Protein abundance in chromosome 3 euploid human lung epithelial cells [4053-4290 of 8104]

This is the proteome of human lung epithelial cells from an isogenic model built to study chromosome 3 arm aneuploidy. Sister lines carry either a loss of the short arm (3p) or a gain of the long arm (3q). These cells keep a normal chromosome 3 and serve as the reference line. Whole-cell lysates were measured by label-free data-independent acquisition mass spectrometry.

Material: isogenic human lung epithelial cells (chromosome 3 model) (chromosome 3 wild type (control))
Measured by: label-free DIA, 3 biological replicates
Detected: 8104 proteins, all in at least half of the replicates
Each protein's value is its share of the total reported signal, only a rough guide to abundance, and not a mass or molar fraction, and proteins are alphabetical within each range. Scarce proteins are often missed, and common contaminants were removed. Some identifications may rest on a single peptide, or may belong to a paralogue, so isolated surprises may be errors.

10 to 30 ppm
AAMDC (Mth938 domain-containing protein) [Q9H7C9]
ABHD12 (Lysophosphatidylserine lipase ABHD12) [Q8N2K0]
ABT1 (Activator of basal transcription 1) [Q9ULW3]
ACOX1 (Peroxisomal acyl-coenzyme A oxidase 1) [Q15067]
ADD1 (Alpha-adducin) [P35611]
ADO (2-aminoethanethiol dioxygenase) [Q96SZ5]
AHCYL2 (Adenosylhomocysteinase 3) [Q96HN2]
AKAP13 (A-kinase anchor protein 13) [Q12802]
ALG3 (Dol-P-Man:Man(5)GlcNAc(2)-PP-Dol alpha-1,3-mannosyltransferase) [Q92685]
ARHGDIB (Rho GDP-dissociation inhibitor 2) [P52566]
ARID1B (AT-rich interactive domain-containing protein 1B) [Q8NFD5]
ARPIN (Arpin) [Q7Z6K5]
ATG5 (Autophagy protein 5) [Q9H1Y0]
ATG9A (Autophagy-related protein 9A) [Q7Z3C6]
AUH (Methylglutaconyl-CoA hydratase, mitochondrial) [Q13825]
BAG1 (BAG family molecular chaperone regulator 1) [Q99933]
BCKDHA (2-oxoisovalerate dehydrogenase subunit alpha, mitochondrial) [P12694]
BCR (Breakpoint cluster region protein) [P11274]
BCS1L (Mitochondrial chaperone BCS1) [Q9Y276]
BNIP1 (Vesicle transport protein SEC20) [Q12981]
BORCS5 (BLOC-1-related complex subunit 5) [Q969J3]
BUD13 (BUD13 homolog) [Q9BRD0]
C2orf49 (Ashwin) [Q9BVC5]
CALCOCO1 (Calcium-binding and coiled-coil domain-containing protein 1) [Q9P1Z2]
CASP4 (Caspase-4) [P49662]
CCDC12 (Coiled-coil domain-containing protein 12) [Q8WUD4]
CCDC93 (Coiled-coil domain-containing protein 93) [Q567U6]
CD58 (Lymphocyte function-associated antigen 3) [P19256]
CDK16 (Cyclin-dependent kinase 16) [Q00536]
CDS2 (Phosphatidate cytidylyltransferase 2) [O95674]
CEP170B (Centrosomal protein of 170 kDa protein B) [Q9Y4F5]
CERS6 (Ceramide synthase 6) [Q6ZMG9]
CGAS (Cyclic GMP-AMP synthase) [Q8N884]
CHD2 (Chromodomain-helicase-DNA-binding protein 2) [O14647]
CHTF8 (Chromosome transmission fidelity protein 8 homolog) [P0CG13]
CIZ1 (Cip1-interacting zinc finger protein) [Q9ULV3]
CKAP2 (Cytoskeleton-associated protein 2) [Q8WWK9]
CLCC1 (Chloride channel CLIC-like protein 1) [Q96S66]
CLDN1 (Claudin-1) [O95832]
COL12A1 (Collagen alpha-1(XII) chain) [Q99715]
COPRS (Coordinator of PRMT5 and differentiation stimulator) [Q9NQ92]
COQ3 (Ubiquinone biosynthesis O-methyltransferase, mitochondrial) [Q9NZJ6]
CORO2A (Coronin-2A) [Q92828]
COX7A2L (Cytochrome c oxidase subunit 7A2-like, mitochondrial) [O14548]
CSTF2T (Cleavage stimulation factor subunit 2 tau variant) [Q9H0L4]
CTCF (Transcriptional repressor CTCF) [P49711]
CUTC (Copper homeostasis protein cutC homolog) [Q9NTM9]
CYB5A (Cytochrome b5) [P00167]
DAXX (Death domain-associated protein 6) [Q9UER7]
DCTN6 (Dynactin subunit 6) [O00399]
DNAAF10 (Dynein axonemal assembly factor 10) [Q96MX6]
DOLK (Dolichol kinase) [Q9UPQ8]
EEFSEC (Selenocysteine-specific elongation factor) [P57772]
EIF1AD (Probable RNA-binding protein EIF1AD) [Q8N9N8]
EPHX2 (Bifunctional epoxide hydrolase 2) [P34913]
EPM2AIP1 (EPM2A-interacting protein 1) [Q7L775]
EPS8 (Epidermal growth factor receptor kinase substrate 8) [Q12929]
ERBIN (Erbin) [Q96RT1]
ERCC6L (DNA excision repair protein ERCC-6-like) [Q2NKX8]
ERI1 (3'-5' exoribonuclease 1) [Q8IV48]
ERRFI1 (ERBB receptor feedback inhibitor 1) [Q9UJM3]
EXD2 (Exonuclease 3'-5' domain-containing protein 2) [Q9NVH0]
EXOC1 (Exocyst complex component 1) [Q9NV70]
EXOC6 (Exocyst complex component 6) [Q8TAG9]
EXOC6B (Exocyst complex component 6B) [Q9Y2D4]
EZH2 (Histone-lysine N-methyltransferase EZH2) [Q15910]
FN3KRP (Ketosamine-3-kinase) [Q9HA64]
FNBP4 (Formin-binding protein 4) [Q8N3X1]
FNDC3A (Fibronectin type-III domain-containing protein 3A) [Q9Y2H6]
FNTB (Protein farnesyltransferase subunit beta) [P49356]
FRYL (Protein furry homolog-like) [O94915]
FTSJ1 (tRNA (cytidine(32)/guanosine(34)-2'-O)-methyltransferase) [Q9UET6]
GEMIN6 (Gem-associated protein 6) [Q8WXD5]
GGCX (Vitamin K-dependent gamma-carboxylase) [P38435]
GINS4 (DNA replication complex GINS protein SLD5) [Q9BRT9]
GLA (Alpha-galactosidase A) [P06280]
GNAQ (Guanine nucleotide-binding protein G(q) subunit alpha) [P50148]
GNB1L (Guanine nucleotide-binding protein subunit beta-like protein 1) [Q9BYB4]
GOLGA5 (Golgin subfamily A member 5) [Q8TBA6]
GON4L (GON-4-like protein) [Q3T8J9]
GOSR2 (Golgi SNAP receptor complex member 2) [O14653]
GPALPP1 (GPALPP motifs-containing protein 1) [Q8IXQ4]
GPD1L (Glycerol-3-phosphate dehydrogenase 1-like protein) [Q8N335]
GPRC5A (Retinoic acid-induced protein 3) [Q8NFJ5]
GTF2E1 (General transcription factor IIE subunit 1) [P29083]
GTF2H3 (General transcription factor IIH subunit 3) [Q13889]
GTF2H4 (General transcription factor IIH subunit 4) [Q92759]
GTPBP6 (Putative GTP-binding protein 6) [O43824]
HIP1R (Huntingtin-interacting protein 1-related protein) [O75146]
HMG20A (High mobility group protein 20A) [Q9NP66]
HSD17B7 (3-keto-steroid reductase/17-beta-hydroxysteroid dehydrogenase 7) [P56937]
HSF1 (Heat shock factor protein 1) [Q00613]
HSP90AA4P (Putative heat shock protein HSP 90-alpha A4) [Q58FG1]
IFIT5 (Interferon-induced protein with tetratricopeptide repeats 5) [Q13325]
IRAK4 (Interleukin-1 receptor-associated kinase 4) [Q9NWZ3]
ITGA5 (Integrin alpha-5) [P08648]
KAT7 (Histone acetyltransferase KAT7) [O95251]
KTI12 (Protein KTI12 homolog) [Q96EK9]
LEPROT (Leptin receptor gene-related protein) [O15243]
LRCH1 (Leucine-rich repeat and calponin homology domain-containing protein 1) [Q9Y2L9]
MAN2A1 (Alpha-mannosidase 2) [Q16706]
MARS2 (Methionine--tRNA ligase, mitochondrial) [Q96GW9]
MCM3AP (Germinal-center associated nuclear protein) [O60318]
MDP1 (Magnesium-dependent phosphatase 1) [Q86V88]
MED12 (Mediator of RNA polymerase II transcription subunit 12) [Q93074]
MED15 (Mediator of RNA polymerase II transcription subunit 15) [Q96RN5]
MED20 (Mediator of RNA polymerase II transcription subunit 20) [Q9H944]
MED4 (Mediator of RNA polymerase II transcription subunit 4) [Q9NPJ6]
METTL3 (N(6)-adenosine-methyltransferase catalytic subunit METTL3) [Q86U44]
MFN1 (Mitofusin-1) [Q8IWA4]
MGAT1 (Alpha-1,3-mannosyl-glycoprotein 2-beta-N-acetylglucosaminyltransferase) [P26572]
MIEF1 (Mitochondrial ribosome and complex I assembly factor AltMIEF1) [L0R8F8]
MMP14 (Matrix metalloproteinase-14) [P50281]
MON1B (Vacuolar fusion protein MON1 homolog B) [Q7L1V2]
MORF4L1 (Mortality factor 4-like protein 1) [Q9UBU8]
MOSPD2 (Motile sperm domain-containing protein 2) [Q8NHP6]
MRM1 (rRNA methyltransferase 1, mitochondrial) [Q6IN84]
MRPS33 (Small ribosomal subunit protein mS33) [Q9Y291]
NCAPD3 (Condensin-2 complex subunit D3) [P42695]
NCOA3 (Nuclear receptor coactivator 3) [Q9Y6Q9]
NEDD4 (E3 ubiquitin-protein ligase NEDD4) [P46934]
NFKB1 (Nuclear factor NF-kappa-B p105 subunit) [P19838]
NFKBIB (NF-kappa-B inhibitor beta) [Q15653]
NLRX1 (NLR family member X1) [Q86UT6]
NOL8 (Nucleolar protein 8) [Q76FK4]
NRBF2 (Nuclear receptor-binding factor 2) [Q96F24]
NRF1 (Nuclear respiratory factor 1) [Q16656]
NSL1 (Kinetochore-associated protein NSL1 homolog) [Q96IY1]
NT5DC2 (5'-nucleotidase domain-containing protein 2) [Q9H857]
NUBPL (Iron-sulfur cluster transfer protein NUBPL) [Q8TB37]
OGT (UDP-N-acetylglucosamine--peptide N-acetylglucosaminyltransferase 110 kDa subunit) [O15294]
ORC6 (Origin recognition complex subunit 6) [Q9Y5N6]
OSBP2 (Oxysterol-binding protein 2) [Q969R2]
OSBPL3 (Oxysterol-binding protein-related protein 3) [Q9H4L5]
PAPSS2 (Bifunctional 3'-phosphoadenosine 5'-phosphosulfate synthase 2) [O95340]
PARD3 (Partitioning defective 3 homolog) [Q8TEW0]
PAXBP1 (PAX3- and PAX7-binding protein 1) [Q9Y5B6]
PCCB (Propionyl-CoA carboxylase beta chain, mitochondrial) [P05166]
PCF11 (Pre-mRNA cleavage complex 2 protein Pcf11) [O94913]
PCID2 (PCI domain-containing protein 2) [Q5JVF3]
PDPR (Pyruvate dehydrogenase phosphatase regulatory subunit, mitochondrial) [Q8NCN5]
PEX12 (Peroxisome assembly protein 12) [O00623]
PHF2 (Lysine-specific demethylase PHF2) [O75151]
PHYH (Phytanoyl-CoA dioxygenase, peroxisomal) [O14832]
PLPP6 (Polyisoprenoid diphosphate/phosphate phosphohydrolase PLPP6) [Q8IY26]
PNPLA6 (Patatin-like phospholipase domain-containing protein 6) [Q8IY17]
POLG2 (DNA polymerase subunit gamma-2) [Q9UHN1]
POLR2I (DNA-directed RNA polymerase II subunit RPB9) [P36954]
POLR3D (DNA-directed RNA polymerase III subunit RPC4) [P05423]
POP4 (Ribonuclease P protein subunit p29) [O95707]
PPFIBP1 (Liprin-beta-1) [Q86W92]
PPHLN1 (Periphilin-1) [Q8NEY8]
PPM1F (Protein phosphatase 1F) [P49593]
PRCC (Proline-rich protein PRCC) [Q92733]
PRPSAP1 (Phosphoribosyl pyrophosphate synthase-associated protein 1) [Q14558]
PTGR2 (Prostaglandin reductase 2) [Q8N8N7]
PTS (6-pyruvoyl tetrahydrobiopterin synthase) [Q03393]
RAB4B (Ras-related protein Rab-4B) [P61018]
RABAC1 (Prenylated Rab acceptor protein 1) [Q9UI14]
RACGAP1 (Rac GTPase-activating protein 1) [Q9H0H5]
RALBP1 (RalA-binding protein 1) [Q15311]
RANBP17 (Ran-binding protein 17) [Q9H2T7]
RBMS2 (RNA-binding motif, single-stranded-interacting protein 2) [Q15434]
RCC1L (RCC1-like G exchanging factor-like protein) [Q96I51]
RDH14 (Retinol dehydrogenase 14) [Q9HBH5]
RNASET2 (Ribonuclease T2) [O00584]
RNF113A (E3 ubiquitin-protein ligase RNF113A) [O15541]
RNF213 (E3 ubiquitin-protein ligase RNF213) [Q63HN8]
RNF214 (RING finger protein 214) [Q8ND24]
RNGTT (mRNA-capping enzyme) [O60942]
RPRD2 (Regulation of nuclear pre-mRNA domain-containing protein 2) [Q5VT52]
RPS6KA4 (Ribosomal protein S6 kinase alpha-4) [O75676]
RPTOR (Regulatory-associated protein of mTOR) [Q8N122]
RSL24D1 (Probable ribosome biogenesis protein RLP24) [Q9UHA3]
SDE2 (Splicing regulator SDE2) [Q6IQ49]
SELENOF (Selenoprotein F) [O60613]
SFT2D2 (Vesicle transport protein SFT2B) [O95562]
SH2D4A (SH2 domain-containing protein 4A) [Q9H788]
SH3PXD2A (SH3 and PX domain-containing protein 2A) [Q5TCZ1]
SIRT5 (NAD-dependent protein deacylase sirtuin-5, mitochondrial) [Q9NXA8]
SLAIN2 (SLAIN motif-containing protein 2) [Q9P270]
SLC25A20 (Mitochondrial carnitine/acylcarnitine carrier protein) [O43772]
SLC27A3 (Long-chain fatty acid transport protein 3) [Q5K4L6]
SLC38A2 (Sodium-coupled neutral amino acid symporter 2) [Q96QD8]
SMAP1 (Stromal membrane-associated protein 1) [Q8IYB5]
SMARCAL1 (SWI/SNF-related matrix-associated actin-dependent regulator of chromatin subfamily A-like protein 1) [Q9NZC9]
SMC6 (Structural maintenance of chromosomes protein 6) [Q96SB8]
SNX15 (Sorting nexin-15) [Q9NRS6]
SNX4 (Sorting nexin-4) [O95219]
SPDL1 (Protein Spindly) [Q96EA4]
SPTLC2 (Serine palmitoyltransferase 2) [O15270]
SRBD1 (S1 RNA-binding domain-containing protein 1) [Q8N5C6]
STAT6 (Signal transducer and activator of transcription 6) [P42226]
STK3 (Serine/threonine-protein kinase 3) [Q13188]
STRN4 (Striatin-4) [Q9NRL3]
STXBP1 (Syntaxin-binding protein 1) [P61764]
SUN2 (SUN domain-containing protein 2) [Q9UH99]
SZRD1 (SUZ RNA-binding domain-containing) [Q7Z422]
TAF10 (Transcription initiation factor TFIID subunit 10) [Q12962]
TAF7 (Transcription initiation factor TFIID subunit 7) [Q15545]
TAF9B (Transcription initiation factor TFIID subunit 9B) [Q9HBM6]
TANC1 (Protein TANC1) [Q9C0D5]
TAOK1 (Serine/threonine-protein kinase TAO1) [Q7L7X3]
TAOK3 (Serine/threonine-protein kinase TAO3) [Q9H2K8]
TBC1D10B (TBC1 domain family member 10B) [Q4KMP7]
TBC1D23 (TBC1 domain family member 23) [Q9NUY8]
TBK1 (Serine/threonine-protein kinase TBK1) [Q9UHD2]
TCF4 (Transcription factor 4) [P15884]
TERF2 (Telomeric repeat-binding factor 2) [Q15554]
TERF2IP (Telomeric repeat-binding factor 2-interacting protein 1) [Q9NYB0]
TGFB1 (Transforming growth factor beta-1 proprotein) [P01137]
TGFBRAP1 (Transforming growth factor-beta receptor-associated protein 1) [Q8WUH2]
THADA (tRNA (32-2'-O)-methyltransferase regulator THADA) [Q6YHU6]
THBD (Thrombomodulin) [P07204]
TMEM126B (Complex I assembly factor TMEM126B, mitochondrial) [Q8IUX1]
TMEM209 (Transmembrane protein 209) [Q96SK2]
TMEM30A (Cell cycle control protein 50A) [Q9NV96]
TMEM40 (Transmembrane protein 40) [Q8WWA1]
TMUB1 (Transmembrane and ubiquitin-like domain-containing protein 1) [Q9BVT8]
TOP3A (DNA topoisomerase 3-alpha) [Q13472]
TOX4 (TOX high mobility group box family member 4) [O94842]
TRAF2 (TNF receptor-associated factor 2) [Q12933]
TRIAP1 (TP53-regulated inhibitor of apoptosis 1) [O43715]
TRUB2 (Pseudouridylate synthase TRUB2, mitochondrial) [O95900]
TSPYL1 (Testis-specific Y-encoded-like protein 1) [Q9H0U9]
TTYH3 (Protein tweety homolog 3) [Q9C0H2]
UBAC1 (Ubiquitin-associated domain-containing protein 1) [Q9BSL1]
UNC119B (Protein unc-119 homolog B) [A6NIH7]
USP4 (Ubiquitin carboxyl-terminal hydrolase 4) [Q13107]
VIPAS39 (Spermatogenesis-defective protein 39 homolog) [Q9H9C1]
VPS11 (Vacuolar protein sorting-associated protein 11 homolog) [Q9H270]
WAPL (Wings apart-like protein homolog) [Q7Z5K2]
WDR55 (WD repeat-containing protein 55) [Q9H6Y2]
WDR7 (WD repeat-containing protein 7) [Q9Y4E6]
XPNPEP3 (Xaa-Pro aminopeptidase 3) [Q9NQH7]
ZC3H13 (Zinc finger CCCH domain-containing protein 13) [Q5T200]
ZNF512 (Zinc finger protein 512) [Q96ME7]
ZNF787 (Zinc finger protein 787) [Q6DD87]